Title: Danio rerio Serpin peptidase inhibitor, clade F (alpha-2 antiplasmin, pigment epithelium-derived factor), member 1 (serpinf1) [Q66I20]

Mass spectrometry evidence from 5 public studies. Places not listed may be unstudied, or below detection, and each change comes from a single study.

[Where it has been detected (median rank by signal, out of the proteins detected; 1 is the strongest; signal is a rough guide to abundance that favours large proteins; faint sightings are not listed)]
embryo — no. 1200 of 4600 (2 studies, 570 to 1800)
larval trunk — no. 2300 of 5700 (1 study)
eye — no. 1900 of 2700 (1 study)
atrium — no. 3000 of 5300 (1 study)
ventricle — no. 3100 of 5000 (1 study)